# Bifunctional cytochrome P450/NADPH--P450 reductase 1 (cypD) in Bacillus subtilis [O08394]

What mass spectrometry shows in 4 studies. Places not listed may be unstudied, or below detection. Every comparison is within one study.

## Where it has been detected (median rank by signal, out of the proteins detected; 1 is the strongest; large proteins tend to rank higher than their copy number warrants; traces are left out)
spores and germinating cells  rank 140 of 1500 (1 study)
spores  rank 160 of 1300 (1 study)
cultured cells  rank 610 of 1400 (2 studies, 490 to 730)